Title: Proteome of 4–6 cell bovine embryos developed in vivo [1-246 of 1724]

Cattle embryos at the 4–6 cell stage were flushed from the oviducts of superovulated, inseminated Holstein donors, washed, pooled and analysed whole. At this stage the embryo is still largely transcriptionally quiet and runs on proteins and RNAs stored in the oocyte. The zona pellucida, the glycoprotein coat around the embryo, is included in the sample.

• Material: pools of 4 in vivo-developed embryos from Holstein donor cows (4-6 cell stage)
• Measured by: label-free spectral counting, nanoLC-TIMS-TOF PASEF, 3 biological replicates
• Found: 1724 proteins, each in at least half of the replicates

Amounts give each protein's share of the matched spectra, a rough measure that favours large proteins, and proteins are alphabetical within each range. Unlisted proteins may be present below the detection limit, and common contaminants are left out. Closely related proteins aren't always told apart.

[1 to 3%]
gene	protein
CLU	Clusterin
MVP	Major vault protein
OPA1	Dynamin-like 120 kDa protein, form S1
ZP4	Zona pellucida sperm-binding protein 4

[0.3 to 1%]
gene_name	protein_name
ACTB	Actin, cytoplasmic 1
ATP5F1A	ATP synthase subunit alpha
ATP5F1B	ATP synthase F(1) complex catalytic subunit beta, mitochondrial
CLTC	Clathrin heavy chain 1
DYNC1H1	Dynein cytoplasmic 1 heavy chain 1
ESYT1	Extended synaptotagmin 1
GSTM3	Glutathione S-transferase
HADHA	Enoyl-CoA hydratase
HSP90AA1	Heat shock protein HSP 90-alpha
HSP90B1	Endoplasmin
HSPA1B	Heat shock 70 kDa protein 1B
HSPA5	Endoplasmic reticulum chaperone BiP
HSPA8	Heat shock cognate 71 kDa protein
HSPA9	Stress-70 protein, mitochondrial
HSPD1	60 kDa chaperonin
HYOU1	Hypoxia up-regulated 1
IMMT	MICOS complex subunit MIC60
LIG1	DNA ligase
LOC100301263	NACHT domain-containing protein
MFGE8	Lactadherin
MTHFD1	C-1-tetrahydrofolate synthase, cytoplasmic
MYH10	Myosin-10
NLRP13	NLR family pyrin domain containing 13
NLRP5	NACHT, LRR and PYD domains-containing protein 5
NLRP8	NLR family pyrin domain containing 8
P4HB	Protein disulfide-isomerase
PADI6	Protein-arginine deiminase
PDIA3	Protein disulfide-isomerase A3
PDIA4	Protein disulfide-isomerase A4
RARRES1	Retinoic acid receptor responder (Tazarotene induced) 1
SLC25A24	Mitochondrial adenyl nucleotide antiporter SLC25A24
TUBB4B	Tubulin beta-4B chain
VCP	Transitional endoplasmic reticulum ATPase
ZP2	Zona pellucida sperm-binding protein 2
ZP3	Zona pellucida sperm-binding protein 3

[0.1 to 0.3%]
gene	protein_name
A2M	Alpha-2-macroglobulin
ABCB1	Uncharacterized protein
ACAA1	Acetyl-CoA acyltransferase 1
ACAA2	3-ketoacyl-CoA thiolase, mitochondrial
ACAT1	Acetyl-CoA acetyltransferase, mitochondrial
ACCSL	Aminotran_1_2 domain-containing protein
ACO2	Aconitate hydratase, mitochondrial
ACTN1	Alpha-actinin-1
ACTN4	Alpha-actinin-4
AFG3L2	Mitochondrial inner membrane m-AAA protease component AFG3L2
AGRN	Agrin
AIFM1	Apoptosis inducing factor mitochondria associated 1
AKR1A1	Aldo-keto reductase family 1 member A1
AKR1B1	Aldo-keto reductase family 1 member B1
ALDH2	Aldehyde dehydrogenase, mitochondrial
ALDH7A1	Alpha-aminoadipic semialdehyde dehydrogenase
ANXA2	Annexin A2
APMAP	Adipocyte plasma membrane-associated protein
APOA1	Apolipoprotein A-I
ATP1A1	Sodium/potassium-transporting ATPase subunit alpha-1
BASP1	Brain acid soluble protein 1
BCAP31	B-cell receptor-associated protein
CALR	Calreticulin
CALU	Calumenin
CAND1	Cullin-associated NEDD8-dissociated protein 1
CANX	Calnexin
CCT2	T-complex protein 1 subunit beta
CCT3	T-complex protein 1 subunit gamma
CCT4	T-complex protein 1 subunit delta
CCT8	T-complex protein 1 subunit theta
CEMIP	Hyaluronoglucosaminidase
CKAP5	Cytoskeleton associated protein 5
CKMT1	Creatine kinase U-type, mitochondrial
CLGN	Calmegin
COPA	Coatomer subunit alpha
CTNNA1	Catenin alpha-1
CTNND1	Catenin delta 1
DDX6	RNA helicase
DLAT	Dihydrolipoyllysine-residue acetyltransferase component of pyruvate dehydrogenase complex
DLD	Dihydrolipoyl dehydrogenase, mitochondrial
DLST	Dihydrolipoyllysine-residue succinyltransferase component of 2-oxoglutarate dehydrogenase complex, mitochondrial
DNAJC13	DnaJ heat shock protein family (Hsp40) member C13
DSP	Desmoplakin
DYNLL1	Dynein light chain 1, cytoplasmic
EEF1A1	Elongation factor 1-alpha 1
EEF1D	Elongation factor 1-delta
EEF1G	Elongation factor 1-gamma
EIF4A1	Eukaryotic initiation factor 4A-I
ENO1	Alpha-enolase
EPB41L2	Erythrocyte membrane protein band 4.1 like 2
ERP29	Endoplasmic reticulum resident protein 29
ETFA	Electron transfer flavoprotein subunit alpha
ETFDH	Electron transfer flavoprotein-ubiquinone oxidoreductase, mitochondrial
EZR	Ezrin
FH	Fumarate hydratase, mitochondrial
FLNB	Filamin B
GANAB	Glucosidase II alpha subunit
GAPDH	Glyceraldehyde-3-phosphate dehydrogenase
GCAT	2-amino-3-ketobutyrate coenzyme A ligase, mitochondrial
GPI	Glucose-6-phosphate isomerase
HADHB	Trifunctional enzyme subunit beta, mitochondrial
HBA	Hemoglobin subunit alpha
HIBADH	3-hydroxyisobutyrate dehydrogenase, mitochondrial
HMOX2	Heme oxygenase (biliverdin-producing)
HSP90AB1	Heat shock protein HSP 90-beta
HSPA2	Heat shock 70kDa protein 1A
HSPA4	Heat shock 70 kDa protein 4
HSPB1	Heat shock protein beta-1
HSPH1	Heat shock protein 105 kDa
IARS2	Isoleucyl-tRNA synthetase
IGF2BP3	Insulin like growth factor 2 mRNA binding protein 3
INPP1	Inositol polyphosphate 1-phosphatase
IQGAP1	IQ motif containing GTPase activating protein 1
IQGAP2	IQ motif containing GTPase activating protein 2
KHDC3L	KH domain containing 3 like, subcortical maternal complex member
KPNB1	Karyopherin subunit beta 1
KTN1	Kinectin 1
LDHA	L-lactate dehydrogenase A chain
LDHB	L-lactate dehydrogenase B chain
LOC112445649	Histone H4
LOC515570	SpaA domain-containing protein
LONP1	Lon protease homolog, mitochondrial
MDH2	Malate dehydrogenase, mitochondrial
ME1	Malic enzyme
MICOS13	MICOS complex subunit MIC13
MSN	Moesin
MYH9	Myosin heavy chain 9
MYO1B	MYO1B protein
MYO5B	Myosin VB
MYO6	Unconventional myosin-VI
NADK2	NAD kinase 2, mitochondrial
NAPA	Alpha-soluble NSF attachment protein
NASP	Nuclear autoantigenic sperm protein
NDUFS1	NADH-ubiquinone oxidoreductase 75 kDa subunit, mitochondrial
NLRP14	NLR family pyrin domain containing 14
NLRP9	NACHT, LRR and PYD domains-containing protein 9
NSF	Vesicle-fusing ATPase
OGDH	2-oxoglutarate dehydrogenase complex component E1
OGDHL	Oxoglutarate dehydrogenase L
PALM3	Paralemmin 3
PDHB	Pyruvate dehydrogenase E1 component subunit beta, mitochondrial
PDIA6	Protein disulfide isomerase family A member 6
PEBP1	Phosphatidylethanolamine-binding protein 1
PHB1	Prohibitin 1
PHB2	Prohibitin-2
PIWIL3	PIWIL3
PKM	Pyruvate kinase
PLIN2	Perilipin
POR	NADPH--cytochrome P450 reductase
PRDX1	Peroxiredoxin-1
PRDX2	Peroxiredoxin-2
PRDX3	Thioredoxin-dependent peroxide reductase, mitochondrial
PRDX4	Peroxiredoxin-4
PRDX6	Peroxiredoxin-6
PRELP	Prolargin
PTGFRN	Prostaglandin F2 receptor inhibitor
RAB11B	Ras-related protein Rab-11B
RAB1A	RAB1A, member RAS oncogene family
RAB1B	Ras-related protein Rab-1B
RAB2A	RAB2A, member RAS oncogene family
RAB5B	RAB5B, member RAS oncogene family
RAB7A	Ras-related protein Rab-7a
RAB9A	RAB9A, member RAS oncogene family
RMDN3	Regulator of microtubule dynamics protein 3
RPN1	Dolichyl-diphosphooligosaccharide--protein glycosyltransferase subunit 1
SEC22B	SEC22 homolog B, vesicle trafficking protein
SERPINE2	Serine protease inhibitor clade E member 2
SHOC2	Leucine-rich repeat protein SHOC-2
SLC25A13	Solute carrier family 25 member 13
SLC25A15	Solute carrier family 25 (Mitochondrial carrier
SLC25A6	ADP/ATP translocase 3
SLC3A2	SLC3A2 protein
SPTAN1	Spectrin alpha, non-erythrocytic 1
SQOR	Pyr_redox_2 domain-containing protein
STIP1	Stress-induced-phosphoprotein 1
STOML2	Stomatin (EPB72)-like 2
SUGT1	Protein SGT1 homolog
TACC3	TACC3 protein
TCP1	CCT-alpha
THOP1	Thimet oligopeptidase
TIMM44	Mitochondrial import inner membrane translocase subunit TIM44
TLE6	TLE family member 6, subcortical maternal complex member
TLL2	Metalloendopeptidase
TMED10	Transmembrane emp24 domain-containing protein 10
TMEM43	Transmembrane protein 43
TRAP1	Heat shock protein 75 kDa, mitochondrial
TUBA1C	Tubulin alpha-1C chain
TUBB2A	Tubulin beta chain
TUFM	Elongation factor Tu, mitochondrial
UBA1	Ubiquitin-like modifier-activating enzyme 1
UBB/UBC/UBA52	Polyubiquitin-B
UGGT2	UDP-glucose glycoprotein glucosyltransferase 2
UGP2	UTP--glucose-1-phosphate uridylyltransferase
UHRF1	E3 ubiquitin-protein ligase UHRF1
UHRF2	RING-type E3 ubiquitin transferase
UQCRC1	Cytochrome b-c1 complex subunit 1, mitochondrial
UQCRC2	Cytochrome b-c1 complex subunit 2, mitochondrial
VAPB	Vesicle-associated membrane protein-associated protein B
VDAC1	Non-selective voltage-gated ion channel VDAC1
VDAC2	Non-selective voltage-gated ion channel VDAC2
VDAC3	Non-selective voltage-gated ion channel VDAC3
VTN	Vitronectin
YWHAE	14-3-3 protein epsilon
YWHAZ	14-3-3 protein zeta/delta

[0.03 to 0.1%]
gene	protein
ACTG1	Actin, cytoplasmic 2
AK2	Adenylate kinase 2, mitochondrial
ALDOC	Fructose-bisphosphate aldolase
C1QBP	Complement component 1 Q subcomponent-binding protein, mitochondrial
CCT6A	T-complex protein 1 subunit zeta
CCT7	T-complex protein 1 subunit eta
CD109	CD109 molecule
CDK5	Cyclin-dependent kinase 5
COPB1	Coatomer subunit beta
CUL3	Cullin 3
CYB5R3	NADH-cytochrome b5 reductase 3
ECHS1	Enoyl-CoA hydratase, mitochondrial
FGA	Fibrinogen alpha chain
G3MXK7	Ferritin
G3N0Q3	CULLIN_2 domain-containing protein
GCLC	Gamma-ECS
HAPLN3	HAPLN3 protein
HNRNPK	Heterogeneous nuclear ribonucleoprotein K
ITGA6	Integrin subunit alpha 6
ITGB1	Integrin beta-1
LAMTOR5	Ragulator complex protein LAMTOR5
MLEC	MLEC protein
MYL12B/MYL9	Myosin regulatory light chain 12B
NCLN	Nicalin
NDC1	Nucleoporin NDC1
NLRP2	Uncharacterized protein
NME2	Nucleoside diphosphate kinase B
OOEP	Oocyte-expressed protein homolog
P4HA1	Prolyl 4-hydroxylase subunit alpha-1
PDK3	Protein-serine/threonine kinase
PRXL2A	Peroxiredoxin-like 2A
Q1RMN8	Ig-like domain-containing protein
RAB6A	Uncharacterized protein
RAB6B	Ras-related protein Rab-6B
RPN2	Dolichyl-diphosphooligosaccharide--protein glycosyltransferase subunit 2
SAMM50	Sorting and assembly machinery component 50 homolog
SCARB2	Scavenger receptor class B member 2
STUB1	STIP1 homology and U-box containing protein 1
TMED2	GOLD domain-containing protein
TMX2	Thioredoxin-related transmembrane protein 2
TOMM70	Translocase of outer mitochondrial membrane 70
UCHL1	Ubiquitin carboxyl-terminal hydrolase isozyme L1
USP5	Ubiquitin carboxyl-terminal hydrolase

Oviduct-specific glycoprotein ranks first. It is secreted by the oviduct and binds the zona pellucida, whose own proteins ZP2, ZP3 and ZP4 also rank high because the zona is included. Maternal-effect proteins of the oocyte's subcortical complex, such as NLRP5 and PADI6, together with several other NLRP family members, are among the most abundant proteins, as expected before the embryonic genome takes over; complement C3 probably also comes from oviductal fluid.